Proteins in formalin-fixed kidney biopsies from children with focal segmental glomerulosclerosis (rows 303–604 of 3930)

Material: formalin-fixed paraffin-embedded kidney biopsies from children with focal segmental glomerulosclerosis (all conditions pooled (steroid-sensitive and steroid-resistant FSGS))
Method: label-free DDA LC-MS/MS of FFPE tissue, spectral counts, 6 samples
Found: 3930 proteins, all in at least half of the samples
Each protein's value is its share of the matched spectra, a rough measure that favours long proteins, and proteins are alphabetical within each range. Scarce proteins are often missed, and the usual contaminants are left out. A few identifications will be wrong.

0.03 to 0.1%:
ABCB1 (ATP-dependent translocase ABCB1); ABHD10 (Palmitoyl-protein thioesterase ABHD10, mitochondrial); ACAD11 (Acyl-CoA dehydrogenase family member 11); ACADS (Short-chain specific acyl-CoA dehydrogenase, mitochondrial); ACADSB (Short/branched chain specific acyl-CoA dehydrogenase, mitochondrial); ACE (Angiotensin-converting enzyme); ACOX1 (Peroxisomal acyl-coenzyme A oxidase 1); ACOX2 (Peroxisomal acyl-coenzyme A oxidase 2); ACSM2B (Acyl-coenzyme A synthetase ACSM2B, mitochondrial); ACSS1 (Acetyl-coenzyme A synthetase 2-like, mitochondrial); ACSS3 (Acyl-CoA synthetase short-chain family member 3, mitochondrial); ADH1B (All-trans-retinol dehydrogenase [NAD(+)] ADH1B); AFG3L2 (Mitochondrial inner membrane m-AAA protease component AFG3L2); AGL (Glycogen debranching enzyme); AGXT2 (Alanine--glyoxylate aminotransferase 2, mitochondrial); ALDH1B1 (Aldehyde dehydrogenase X, mitochondrial); ALDH8A1 (2-aminomuconic semialdehyde dehydrogenase).
AMBP (Protein AMBP); ANXA1 (Annexin A1); ANXA11 (Annexin A11); AOC3 (Amine oxidase [copper-containing] 3); AP3B1 (AP-3 complex subunit beta-1); APEH (Acylamino-acid-releasing enzyme); APOA1 (Apolipoprotein A-I); APOA4 (Apolipoprotein A-IV); APOB (Apolipoprotein B-100); ARF1 (ADP-ribosylation factor 1); ASAH1 (Acid ceramidase); ATIC (Bifunctional purine biosynthesis protein ATIC); ATP2A2 (Sarcoplasmic/endoplasmic reticulum calcium ATPase 2); ATP5F1C (ATP synthase F(1) complex subunit gamma, mitochondrial); ATP5PB (ATP synthase peripheral stalk subunit b, mitochondrial); ATP5PD (ATP synthase peripheral stalk subunit d, mitochondrial); ATP5PO (ATP synthase peripheral stalk subunit OSCP, mitochondrial).
ATP6V0A1 (V-type proton ATPase 116 kDa subunit a 1); ATP6V1C1 (V-type proton ATPase subunit C 1); ATP6V1H (V-type proton ATPase subunit H); BCAM (Basal cell adhesion molecule); BDH2 (Dehydrogenase/reductase SDR family member 6); BGN (Biglycan); BHMT2 (S-methylmethionine--homocysteine S-methyltransferase BHMT2); BPHL (Serine hydrolase BPHL); CA2 (Carbonic anhydrase 2); CALD1 (Caldesmon); CANX (Calnexin); CAPG (Macrophage-capping protein); CAPN2 (Calpain-2 catalytic subunit); CAPNS1 (Calpain small subunit 1); CAPZA2 (F-actin-capping protein subunit alpha-2); CCDC22 (Coiled-coil domain-containing protein 22); CCT4 (T-complex protein 1 subunit delta).
CCT5 (T-complex protein 1 subunit epsilon); CCT6A (T-complex protein 1 subunit zeta); CCT8 (T-complex protein 1 subunit theta); CD2AP (CD2-associated protein); CFL1 (Cofilin-1); CKAP4 (Cytoskeleton-associated protein 4); CKB (Creatine kinase B-type); CLIC1 (Chloride intracellular channel protein 1); CLU (Clusterin); CMBL (Carboxymethylenebutenolidase homolog); COL1A1 (Collagen alpha-1(I) chain); COL4A1 (Collagen alpha-1(IV) chain); CPT1A (Carnitine O-palmitoyltransferase 1, liver isoform); CPT2 (Carnitine O-palmitoyltransferase 2, mitochondrial); CS (Citrate synthase, mitochondrial); CTNNB1 (Catenin beta-1); CTSB (Cathepsin B).
CYFIP1 (Cytoplasmic FMR1-interacting protein 1); DAB2 (Disabled homolog 2); DARS1 (Aspartate--tRNA ligase, cytoplasmic); DARS2 (Aspartate--tRNA ligase, mitochondrial); DCTN1 (Dynactin subunit 1); DCXR (L-xylulose reductase); DDB1 (DNA damage-binding protein 1); DDC (Aromatic-L-amino-acid decarboxylase); DDX39B (Spliceosome RNA helicase DDX39B); DHX15 (ATP-dependent RNA helicase DHX15); DLAT (Dihydrolipoyllysine-residue acetyltransferase component of pyruvate dehydrogenase complex, mitochondrial); DLST (Dihydrolipoyllysine-residue succinyltransferase component of 2-oxoglutarate dehydrogenase complex, mitochondrial); DNAJC13 (DnaJ homolog subfamily C member 13); DNM1L (Dynamin-1-like protein); DSP (Desmoplakin); ECH1 (Delta(3,5)-Delta(2,4)-dienoyl-CoA isomerase, mitochondrial); ECHDC1 (Ethylmalonyl-CoA decarboxylase).
ECHDC3 (Enoyl-CoA hydratase domain-containing protein 3, mitochondrial); ECI2 (Enoyl-CoA delta isomerase 2); EEF1D (Elongation factor 1-delta); EEF1G (Elongation factor 1-gamma); EFTUD2 (116 kDa U5 small nuclear ribonucleoprotein component); EHD1 (EH domain-containing protein 1); EHD4 (EH domain-containing protein 4); ENPEP (Glutamyl aminopeptidase); ENTPD5 (Nucleoside diphosphate phosphatase ENTPD5); EPB41L1 (Band 4.1-like protein 1); EPB41L3 (Band 4.1-like protein 3); EPHX1 (Epoxide hydrolase 1); EPPK1 (Epiplakin); EPRS1 (Bifunctional glutamate/proline--tRNA ligase); EPS8L2 (Epidermal growth factor receptor kinase substrate 8-like protein 2); ESD (S-formylglutathione hydrolase); ESYT1 (Extended synaptotagmin-1).
ETFDH (Electron transfer flavoprotein-ubiquinone oxidoreductase, mitochondrial); F13A1 (Coagulation factor XIII A chain); FABP1 (Fatty acid-binding protein, liver); FAH (Fumarylacetoacetase); FAHD1 (Oxaloacetate tautomerase FAHD1, mitochondrial); FAM120A (Constitutive coactivator of PPAR-gamma-like protein 1); FAM151A (Protein FAM151A); FARP1 (FERM, ARHGEF and pleckstrin domain-containing protein 1); FARSB (Phenylalanine--tRNA ligase beta subunit); FASN (Fatty acid synthase); FGA (Fibrinogen alpha chain); FGG (Fibrinogen gamma chain); FREM2 (FRAS1-related extracellular matrix protein 2); FUBP1 (Far upstream element-binding protein 1); GATD3 (Glutamine amidotransferase-like class 1 domain-containing protein 3, mitochondrial); GDA (Guanine deaminase); GGH (Gamma-glutamyl hydrolase).
GGT1 (Glutathione hydrolase 1 proenzyme); GK (Glycerol kinase); GLDC (Glycine dehydrogenase (decarboxylating), mitochondrial); GNAI2 (Guanine nucleotide-binding protein G(i) subunit alpha-2); GNB1 (Guanine nucleotide-binding protein G(I)/G(S)/G(T) subunit beta-1); GNPDA1 (Glucosamine-6-phosphate deaminase 1); GOT2 (Aspartate aminotransferase, mitochondrial); GSN (Gelsolin); GSR (Glutathione reductase, mitochondrial); HDLBP (Vigilin); HIBADH (3-hydroxyisobutyrate dehydrogenase, mitochondrial); HMGCL (Hydroxymethylglutaryl-CoA lyase, mitochondrial); HNRNPA3 (Heterogeneous nuclear ribonucleoprotein A3); HNRNPC (Heterogeneous nuclear ribonucleoproteins C1/C2); HNRNPH1 (Heterogeneous nuclear ribonucleoprotein H); HNRNPU (Heterogeneous nuclear ribonucleoprotein U); HOGA1 (4-hydroxy-2-oxoglutarate aldolase, mitochondrial).
HP1BP3 (Heterochromatin protein 1-binding protein 3); HPD (4-hydroxyphenylpyruvate dioxygenase); HPX (Hemopexin); HSD11B2 (11-beta-hydroxysteroid dehydrogenase type 2); HSDL2 (Hydroxysteroid dehydrogenase-like protein 2); HSPA12A (Heat shock 70 kDa protein 12A); HSPA4 (Heat shock 70 kDa protein 4); HUWE1 (E3 ubiquitin-protein ligase HUWE1); IARS1 (Isoleucine--tRNA ligase, cytoplasmic); IDH1 (Isocitrate dehydrogenase [NADP] cytoplasmic); IGKC (Immunoglobulin kappa constant); ILF3 (Interleukin enhancer-binding factor 3); ILK (Scaffold protein ILK); ILVBL (2-hydroxyacyl-CoA lyase 2); IMMT (MICOS complex subunit MIC60); ITGA6 (Integrin alpha-6); ITGB1 (Integrin beta-1).
JUP (Junction plakoglobin); KHSRP (Far upstream element-binding protein 2); KPNB1 (Importin subunit beta-1); KTN1 (Kinectin); LARS1 (Leucine--tRNA ligase, cytoplasmic); LDHA (L-lactate dehydrogenase A chain); LETM1 (Mitochondrial proton/calcium exchanger protein); LMNB2 (Lamin-B2); LRBA (Lipopolysaccharide-responsive and beige-like anchor protein); LRRC47 (Leucine-rich repeat-containing protein 47); LTA4H (Leukotriene A-4 hydrolase); LUM (Lumican); MACF1 (Microtubule-actin cross-linking factor 1, isoforms 1/2/3/4/5); MAP4 (Microtubule-associated protein 4); MARS1 (Methionine--tRNA ligase, cytoplasmic); MATR3 (Matrin-3); MCCC1 (Methylcrotonoyl-CoA carboxylase subunit alpha, mitochondrial).
MDH1 (Malate dehydrogenase, cytoplasmic); MMUT (Methylmalonyl-CoA mutase, mitochondrial); MPST (3-mercaptopyruvate sulfurtransferase); MSN (Moesin); MT-CO2 (Cytochrome c oxidase subunit 2); MTCH2 (Mitochondrial carrier homolog 2); MYL6 (Myosin light polypeptide 6); MYLK (Myosin light chain kinase, smooth muscle); MYO7B (Unconventional myosin-VIIb); MYOF (Myoferlin); NAGK (N-acetyl-D-glucosamine kinase); NAGLU (Alpha-N-acetylglucosaminidase); NAPRT (Nicotinate phosphoribosyltransferase); NAT8 (N-acetyltransferase 8); NDRG1 (Protein NDRG1); NDUFB9 (NADH dehydrogenase [ubiquinone] 1 beta subcomplex subunit 9); NDUFS3 (NADH dehydrogenase [ubiquinone] iron-sulfur protein 3, mitochondrial).
NDUFV1 (NADH dehydrogenase [ubiquinone] flavoprotein 1, mitochondrial); NDUFV2 (NADH dehydrogenase [ubiquinone] flavoprotein 2, mitochondrial); NES (Nestin); NHERF1 (Na(+)/H(+) exchange regulatory cofactor NHE-RF1); NIT2 (Omega-amidase NIT2); NME2 (Nucleoside diphosphate kinase B); NPM1 (Nucleophosmin); NUMA1 (Nuclear mitotic apparatus protein 1); OAT (Ornithine aminotransferase, mitochondrial); OPA1 (Dynamin-like GTPase OPA1, mitochondrial); OPLAH (5-oxoprolinase); OXCT1 (Succinyl-CoA:3-ketoacid coenzyme A transferase 1, mitochondrial); PABPC1 (Polyadenylate-binding protein 1); PCBP1 (Poly(rC)-binding protein 1); PDHA1 (Pyruvate dehydrogenase E1 component subunit alpha, somatic form, mitochondrial); PDHB (Pyruvate dehydrogenase E1 component subunit beta, mitochondrial); PDLIM5 (PDZ and LIM domain protein 5).
PEPD (Xaa-Pro dipeptidase); PFKM (ATP-dependent 6-phosphofructokinase, muscle type); PFN1 (Profilin-1); PGAM1 (Phosphoglycerate mutase 1); PGD (6-phosphogluconate dehydrogenase, decarboxylating); PGLS (6-phosphogluconolactonase); PGM1 (Phosphoglucomutase-1); PHB2 (Prohibitin-2); POR (NADPH--cytochrome P450 reductase); POSTN (Periostin); PPA1 (Inorganic pyrophosphatase); PPIB (Peptidyl-prolyl cis-trans isomerase B); PPP1CC (Serine/threonine-protein phosphatase PP1-gamma catalytic subunit); PPP2R1A (Serine/threonine-protein phosphatase 2A 65 kDa regulatory subunit A alpha isoform); PRDX2 (Peroxiredoxin-2); PRELP (Prolargin); PRODH2 (Hydroxyproline dehydrogenase).
PSAT1 (Phosphoserine aminotransferase); PSMC2 (26S proteasome regulatory subunit 7); PSMD11 (26S proteasome non-ATPase regulatory subunit 11); PSMD2 (26S proteasome non-ATPase regulatory subunit 2); PSMD5 (26S proteasome non-ATPase regulatory subunit 5); PTGR1 (Prostaglandin reductase 1); QDPR (Dihydropteridine reductase); RAB11B (Ras-related protein Rab-11B); RAB14 (Ras-related protein Rab-14); RAB1A (Ras-related protein Rab-1A); RAB5C (Ras-related protein Rab-5C); RAB7A (Ras-related protein Rab-7a); RACK1 (Small ribosomal subunit protein RACK1); RARS1 (Arginine--tRNA ligase, cytoplasmic); RBP4 (Retinol-binding protein 4); RIDA (2-iminobutanoate/2-iminopropanoate deaminase); RNH1 (Ribonuclease inhibitor).
RNPEP (Aminopeptidase B); RPL4 (Large ribosomal subunit protein uL4); RPLP0 (Large ribosomal subunit protein uL10); RPN2 (Dolichyl-diphosphooligosaccharide--protein glycosyltransferase subunit 2); RPS27A (Ubiquitin-ribosomal protein eS31 fusion protein); RPS3 (Small ribosomal subunit protein uS3); RPSA (Small ribosomal subunit protein uS2); RTCB (RNA-splicing ligase RtcB homolog); RTN4 (Reticulon-4); RTRAF (RNA transcription, translation and transport factor protein); RUVBL1 (RuvB-like 1); SCP2 (Sterol carrier protein 2); SDHB (Succinate dehydrogenase [ubiquinone] iron-sulfur subunit, mitochondrial); SEC31A (Protein transport protein Sec31A); SERPINA3 (Alpha-1-antichymotrypsin); SERPINB6 (Serpin B6); SERPINH1 (Serpin H1).
SF3B1 (Splicing factor 3B subunit 1); SF3B3 (Splicing factor 3B subunit 3); SFPQ (Splicing factor, proline- and glutamine-rich); SFXN1 (Sideroflexin-1); SHMT2 (Serine hydroxymethyltransferase, mitochondrial); SLC25A11 (Mitochondrial 2-oxoglutarate/malate carrier protein); SLC27A2 (Long-chain fatty acid transport protein 2); SLC3A2 (Amino acid transporter heavy chain SLC3A2); SLC4A1 (Band 3 anion transport protein); SNX2 (Sorting nexin-2); SOD2 (Superoxide dismutase [Mn], mitochondrial); SPTBN2 (Spectrin beta chain, non-erythrocytic 2); SRSF1 (Serine/arginine-rich splicing factor 1); SUCLG1 (Succinate--CoA ligase [ADP/GDP-forming] subunit alpha, mitochondrial); SUOX (Sulfite oxidase, mitochondrial); SYNCRIP (Heterogeneous nuclear ribonucleoprotein Q); TAGLN (Transgelin).
TAGLN2 (Transgelin-2); TF (Serotransferrin); TGM2 (Protein-glutamine gamma-glutamyltransferase 2); THBS1 (Thrombospondin-1); TINAG (Tubulointerstitial nephritis antigen); TJP1 (Tight junction protein 1); TMOD3 (Tropomodulin-3); TPM4 (Tropomyosin alpha-4 chain); TPP1 (Tripeptidyl-peptidase 1); TRAP1 (Heat shock protein 75 kDa, mitochondrial); TRIM28 (Transcription intermediary factor 1-beta); TTC38 (Tetratricopeptide repeat protein 38); TUBB4B (Tubulin beta-4B chain); UBR4 (E3 ubiquitin-protein ligase UBR4); UFL1 (E3 UFM1-protein ligase 1); UGDH (UDP-glucose 6-dehydrogenase); UGGT1 (UDP-glucose:glycoprotein glucosyltransferase 1).
UGP2 (UTP--glucose-1-phosphate uridylyltransferase); UGT1A6 (UDP-glucuronosyltransferase 1A6); UGT1A9 (UDP-glucuronosyltransferase 1A9); UGT2A3 (UDP-glucuronosyltransferase 2A3); UMOD (Uromodulin); USP5 (Ubiquitin carboxyl-terminal hydrolase 5); VAT1 (Synaptic vesicle membrane protein VAT-1 homolog); VDAC2 (Non-selective voltage-gated ion channel VDAC2); VPS35 (Vacuolar protein sorting-associated protein 35); VTN (Vitronectin); WDR1 (WD repeat-containing protein 1); XPO1 (Exportin-1); XRCC5 (X-ray repair cross-complementing protein 5).